**Protein content of liver from healthy Lewis rats (1 to 199 of 2789)**

Livers were taken from adult Lewis rats. This inbred strain is the healthy background of the Lewis polycystic kidney (LPK) rat, which carries a Nek8 mutation modelling nephronophthisis type 9. The tissue was separated on gels, digested with trypsin and quantified by label-free mass spectrometry.

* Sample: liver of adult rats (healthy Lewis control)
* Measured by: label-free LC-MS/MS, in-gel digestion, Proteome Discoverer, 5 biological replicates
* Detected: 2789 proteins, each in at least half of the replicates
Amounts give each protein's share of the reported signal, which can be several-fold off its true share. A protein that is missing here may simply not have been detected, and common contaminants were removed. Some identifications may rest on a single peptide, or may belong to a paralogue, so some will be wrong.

| Gene or accession | Protein | Share (ppm) |
| --- | --- | --- |
| Cps1 | Carbamoyl-phosphate synthase [ammonia], mitochondrial | 77000 |
| Cat | Catalase | 18000 |
| Glud1 | Glutamate dehydrogenase 1, mitochondrial | 13000 |
| EDL84889.1 | ATP synthase, H+ transporting, mitochondrial F1 complex, beta polypeptide, isoform CRA_a | 12000 |
| Aldh2 | Aldehyde dehydrogenase, mitochondrial | 12000 |
| Atp5f1a | ATP synthase F(1) complex subunit alpha, mitochondrial | 11000 |
| P4hb | Protein disulfide-isomerase | 10000 |
| Ass1 | Argininosuccinate synthase | 9600 |
| Adh1 | Alcohol dehydrogenase 1 | 9200 |
| Bhmt | Betaine--homocysteine S-methyltransferase 1 | 9200 |
| Echs1 | Enoyl-CoA hydratase, mitochondrial | 8800 |
| A1m | Alpha-1-macroglobulin | 8500 |
| Rida | 2-iminobutanoate/2-iminopropanoate deaminase | 8300 |
| Mdh2 | Malate dehydrogenase, mitochondrial | 8100 |
| Hmgcs2 | Hydroxymethylglutaryl-CoA synthase, mitochondrial | 7600 |
| Otc | Ornithine transcarbamylase, mitochondrial | 7100 |
| XP_008759796.1 | cystathionine gamma-lyase | 7100 |
| Hspd1 | 60 kDa heat shock protein, mitochondrial | 6800 |
| Ddost | Dolichyl-diphosphooligosaccharide--protein glycosyltransferase 48 kDa subunit | 6700 |
| Ca3 | Carbonic anhydrase 3 | 6600 |
| NP_001102242.1 | phosphoacetylglucosamine mutase | 6600 |
| Got2 | Aspartate aminotransferase, mitochondrial | 6500 |
| Ahcy | Adenosylhomocysteinase | 6300 |
| Fabp1 | Fatty acid-binding protein, liver | 6300 |
| Baat | Bile acid-CoA:amino acid N-acyltransferase | 6200 |
| Sod1 | Superoxide dismutase [Cu-Zn] | 6100 |
| XP_006229294.1 | L-lactate dehydrogenase A chain isoform X1 | 5900 |
| Hspa5 | Endoplasmic reticulum chaperone BiP | 5800 |
| Aldh6a1 | Methylmalonate-semialdehyde/malonate-semialdehyde dehydrogenase [acylating], mitochondrial | 5600 |
| EDL87779.1 | arginase 1, isoform CRA_b | 5500 |
| Alb | Albumin | 5400 |
| Sord | Sorbitol dehydrogenase | 5200 |
| Tst | Thiosulfate sulfurtransferase | 5100 |
| Acsl1 | Long-chain-fatty-acid--CoA ligase 1 | 4800 |
| Pdia3 | Protein disulfide-isomerase A3 | 4800 |
| Gstm2 | Glutathione S-transferase Mu 2 | 4600 |
| Aldh9a1 | 4-trimethylaminobutyraldehyde dehydrogenase | 4600 |
| XP_008772194.2 | uncharacterized protein LOC102551184 | 4600 |
| Eno1 | Alpha-enolase | 4600 |
| EDL82880.1 | acetyl-Coenzyme A acyltransferase 2 (mitochondrial 3-oxoacyl-Coenzyme A thiolase), isoform CRA_f | 4500 |
| Ahcyl1 | S-adenosylhomocysteine hydrolase-like protein 1 | 4400 |
| Rgn | Regucalcin | 4400 |
| Hpx | Hemopexin | 4300 |
| Chdh | Choline dehydrogenase, mitochondrial | 4100 |
| Krt8 | Keratin, type II cytoskeletal 8 | 3900 |
| Cyp2c11 | Cytochrome P450 2C11 | 3900 |
| EDL75182.1 | cytochrome b-5, isoform CRA_e | 3900 |
| Fah | Fumarylacetoacetase | 3800 |
| Ddt | D-dopachrome decarboxylase | 3800 |
| Fbp1 | Fructose-1,6-bisphosphatase 1 | 3700 |
| Ephx1 | Epoxide hydrolase 1 | 3600 |
| XP_006252723.1 | transketolase isoform X1 | 3500 |
| Ca1 | Carbonic anhydrase 1 | 3500 |
| Got1 | Aspartate aminotransferase, cytoplasmic | 3400 |
| Aldh1l1 | Cytosolic 10-formyltetrahydrofolate dehydrogenase | 3400 |
| Tubb2a | Tubulin beta-2A chain | 3300 |
| Serpina1 | Alpha-1-antiproteinase | 3200 |
| EDM15344.1 |  | 3200 |
| Fasn | Fatty acid synthase | 3200 |
| Prdx1 | Peroxiredoxin-1 | 3000 |
| Apoa1 | Apolipoprotein A-I | 3000 |
| Hsp90b1 | Endoplasmin | 3000 |
| AAI68153.1 | Aldh4a1 protein, partial | 2900 |
| NP_001121184.1 | Beta,beta-carotene 9',10'-oxygenase | 2800 |
| Acadl | Long-chain specific acyl-CoA dehydrogenase, mitochondrial | 2800 |
| AAA40756.1 |  | 2700 |
| Glul | Glutamine synthetase | 2700 |
| NP_001101972.2 | Acyl-coenzyme A synthetase ACSM1, mitochondrial | 2600 |
| Mat1a | S-adenosylmethionine synthase isoform type-1 | 2600 |
| Etfdh | Electron transfer flavoprotein-ubiquinone oxidoreductase, mitochondrial | 2600 |
| XP_001066120.2 | urocanate hydratase isoform X2 | 2500 |
| Pygl | Glycogen phosphorylase, liver form | 2500 |
| AAH72472.1 | Hsd17b4 protein | 2500 |
| Calr | Calreticulin | 2500 |
| XP_006248665.1 | catechol O-methyltransferase isoform X1 | 2500 |
| Acox1 | Peroxisomal acyl-coenzyme A oxidase 1 | 2400 |
| NP_036751.2 | phenylalanine-4-hydroxylase | 2400 |
| XP_008757831.1 | cytochrome P450 2C7 isoform X1 | 2300 |
| XP_006247169.1 | clathrin heavy chain 1 isoform X1 | 2300 |
| CAA49670.1 |  | 2300 |
| Uggt1 | UDP-glucose:glycoprotein glucosyltransferase 1 | 2300 |
| Hspa9 | Stress-70 protein, mitochondrial | 2300 |
| Ca2 | Carbonic anhydrase 2 | 2200 |
| XP_008772021.1 | hemoglobin subunit beta-2-like isoform X1 | 2200 |
| NP_001257890.1 | ceruloplasmin isoform 2 precursor | 2200 |
| XP_003750702.2 | triosephosphate isomerase | 2100 |
| XP_008773766.1 | ribosome-binding protein 1 isoform X4 | 2100 |
| AAH87036.1 | acyl-Coenzyme A dehydrogenase, very long chain | 2100 |
| Eef2 | Elongation factor 2 | 2100 |
| Hadha | Trifunctional enzyme subunit alpha, mitochondrial | 2100 |
| Eef1a1 | Elongation factor 1-alpha 1 | 2100 |
| EDL84868.1 | rCG42519, isoform CRA_a | 2100 |
| Vcp | Transitional endoplasmic reticulum ATPase | 2100 |
| Serpina3n | Serine protease inhibitor A3N | 2000 |
| Apob | Apolipoprotein B-100 | 2000 |
| A1i3 | Alpha-1-inhibitor 3 | 2000 |
| Hspe1 | 10 kDa heat shock protein, mitochondrial | 2000 |
| NP_001292806.1 | Myosin-9 | 1900 |
| Aldh7a1 | Alpha-aminoadipic semialdehyde dehydrogenase | 1900 |
| Selenbp1 | Methanethiol oxidase | 1900 |
| Slc25a13 | Electrogenic aspartate/glutamate antiporter SLC25A13, mitochondrial | 1900 |
| Tkfc | Triokinase/FMN cyclase | 1900 |
| Cpt2 | Carnitine O-palmitoyltransferase 2, mitochondrial | 1900 |
| NP_001099825.1 | 4-hydroxy-2-oxoglutarate aldolase, mitochondrial | 1900 |
| Prdx5 | Peroxiredoxin-5, mitochondrial | 1800 |
| Krt18 | Keratin, type I cytoskeletal 18 | 1800 |
| NP_001019914.1 | UTP--glucose-1-phosphate uridylyltransferase | 1800 |
| Hsd17b10 | 3-hydroxyacyl-CoA dehydrogenase type-2 | 1800 |
| Etfa | Electron transfer flavoprotein subunit alpha, mitochondrial | 1800 |
| AAI28704.1 | PGM1 protein, partial | 1800 |
| Ehhadh | Peroxisomal bifunctional enzyme | 1800 |
| Atp5pb | ATP synthase peripheral stalk subunit b, mitochondrial | 1800 |
| Dbi | Acyl-CoA-binding protein | 1800 |
| Aco2 | Aconitate hydratase, mitochondrial | 1700 |
| NP_001178017.2 | aldehyde dehydrogenase family 8 member A1 | 1700 |
| XP_006246591.1 | fatty aldehyde dehydrogenase isoform X1 | 1700 |
| Dpys | Dihydropyrimidinase | 1700 |
| Sdha | Succinate dehydrogenase [ubiquinone] flavoprotein subunit, mitochondrial | 1700 |
| Hadh | Hydroxyacyl-coenzyme A dehydrogenase, mitochondrial | 1700 |
| Acat1 | Acetyl-CoA acetyltransferase, mitochondrial | 1700 |
| Hp | Haptoglobin | 1700 |
| Lap3 | Cytosol aminopeptidase | 1700 |
| NP_036696.2 | Vitamin D-binding protein precursor | 1700 |
| Idh1 | Isocitrate dehydrogenase [NADP] cytoplasmic | 1600 |
| Gapdh | Glyceraldehyde-3-phosphate dehydrogenase | 1600 |
| Sardh | Sarcosine dehydrogenase, mitochondrial | 1600 |
| Pgk1 | Phosphoglycerate kinase 1 | 1600 |
| Fgb | Fibrinogen beta chain | 1600 |
| NP_113697.1 | glutathione S-transferase alpha-3 | 1600 |
| Asl | Argininosuccinate lyase | 1600 |
| Slc27a5 | Long-chain fatty acid transport protein 5 | 1600 |
| Hao1 | 2-Hydroxyacid oxidase 1 | 1600 |
| Dld | Dihydrolipoyl dehydrogenase, mitochondrial | 1600 |
| Acadm | Medium-chain specific acyl-CoA dehydrogenase, mitochondrial | 1600 |
| Ivd | Isovaleryl-CoA dehydrogenase, mitochondrial | 1500 |
| Uqcrc2 | Cytochrome b-c1 complex subunit 2, mitochondrial | 1500 |
| Nit2 | Omega-amidase NIT2 | 1500 |
| XP_006232594.1 | fibrinogen alpha chain isoform X1 | 1500 |
| Cyp2b3 | Cytochrome P450 2B3 | 1500 |
| Gpd1 | Glycerol-3-phosphate dehydrogenase [NAD(+)], cytoplasmic | 1500 |
| Slc25a5 | ADP/ATP translocase 2 | 1500 |
| XP_008765142.1 | glycine N-methyltransferase-like | 1500 |
| Aldh1a1 | Aldehyde dehydrogenase 1A1 | 1500 |
| Mttp | Microsomal triglyceride transfer protein large subunit | 1400 |
| Serpina3l | Serine protease inhibitor A3L | 1400 |
| Eci1 | Enoyl-CoA delta isomerase 1, mitochondrial | 1400 |
| Ftcd | Formimidoyltransferase-cyclodeaminase | 1400 |
| C3 | Complement C3 | 1400 |
| Pklr | Pyruvate kinase PKLR | 1400 |
| NP_001119750.1 | uncharacterized protein LOC309227 | 1400 |
| Gulo | L-gulonolactone oxidase | 1400 |
| Tufm | Elongation factor Tu, mitochondrial | 1400 |
| Ttr | Transthyretin | 1400 |
| Pebp1 | Phosphatidylethanolamine-binding protein 1 | 1400 |
| Map1 | T-kininogen 1 | 1300 |
| Etfb | Electron transfer flavoprotein subunit beta | 1300 |
| Rpsa | Small ribosomal subunit protein uS2 | 1300 |
| Prdx6 | Peroxiredoxin-6 | 1300 |
| EDM17423.1 | sulfotransferase family 1A, phenol-preferring, member 1, isoform CRA_a | 1300 |
| NP_037199.2 | dolichyl-diphosphooligosaccharide--protein glycosyltransferase subunit 1 precursor | 1300 |
| Ahsg | Alpha-2-HS-glycoprotein | 1300 |
| Sod2 | Superoxide dismutase [Mn], mitochondrial | 1300 |
| Hadhb | Trifunctional enzyme subunit beta, mitochondrial | 1300 |
| NP_062242.2 | inter-alpha-trypsin inhibitor heavy chain H4 precursor | 1200 |
| AAP92615.1 |  | 1200 |
| Gpx1 | Glutathione peroxidase 1 | 1200 |
| NP_620800.2 | phosphate carrier protein, mitochondrial isoform 2 precursor | 1200 |
| Pdia4 | Protein disulfide-isomerase A4 | 1200 |
| Bdh1 | D-beta-hydroxybutyrate dehydrogenase, mitochondrial | 1200 |
| NP_446277.1 | ATP synthase subunit gamma, mitochondrial | 1200 |
| Vdac1 | Non-selective voltage-gated ion channel VDAC1 | 1200 |
| Anxa3 | Annexin A3 | 1100 |
| Cyp2e1 | Cytochrome P450 2E1 | 1100 |
| Abat | 4-aminobutyrate aminotransferase, mitochondrial | 1100 |
| Pecr | Peroxisomal trans-2-enoyl-CoA reductase | 1100 |
| Prdx2 | Peroxiredoxin-2 | 1100 |
| NP_001041307.1 | Serine hydroxymethyltransferase, cytosolic | 1100 |
| Idh2 | Isocitrate dehydrogenase [NADP], mitochondrial | 1100 |
| EDM01574.1 | Microsomal glutathione S-transferase 1, isoform CRA_a | 1100 |
| Ppia | Peptidyl-prolyl cis-trans isomerase A | 1100 |
| Atp5pd | ATP synthase peripheral stalk subunit d, mitochondrial | 1100 |
| Pgrmc1 | Membrane-associated progesterone receptor component 1 | 1100 |
| Pdia6 | Protein disulfide-isomerase A6 | 1000 |
| Hacl1 | 2-hydroxyacyl-CoA lyase 1 | 1000 |
| NP_001178707.1 | probable 10-formyltetrahydrofolate dehydrogenase ALDH1L2 | 1000 |
| EDL98627.1 |  | 1000 |
| EDM11242.1 | rCG52860, isoform CRA_b | 1000 |
| Uqcrc1 | Cytochrome b-c1 complex subunit 1, mitochondrial | 1000 |
| EDL77302.1 | rCG25644, isoform CRA_c | 1000 |
| Gstz1 | Maleylacetoacetate isomerase | 990 |
| Pnp | Purine nucleoside phosphorylase | 990 |
| EDL99010.1 | Aldehyde oxidase 1 | 990 |
| Ywhae | 14-3-3 protein epsilon | 970 |
| Dlst | Dihydrolipoyllysine-residue succinyltransferase component of 2-oxoglutarate dehydrogenase complex, mitochondrial | 950 |
| Apoa4 | Apolipoprotein A-IV | 940 |
| Ces1f | Liver carboxylesterase 1F | 940 |
| XP_017454881.1 | peroxisomal acyl-coenzyme A oxidase 3 isoform X1 | 930 |
| NP_001099706.1 | flavin reductase (NADPH) | 930 |
| Upb1 | Beta-ureidopropionase | 920 |

Carbamoyl-phosphate synthase 1, the first enzyme of the urea cycle, is the most abundant protein. Other urea cycle enzymes (ornithine transcarbamylase, argininosuccinate synthase, arginase 1) rank high too, alongside catalase, alcohol and aldehyde dehydrogenases and sulfur amino acid enzymes such as Bhmt and cystathionine gamma-lyase. Albumin, hemopexin and alpha-1-macroglobulin are plasma proteins that hepatocytes make and secrete.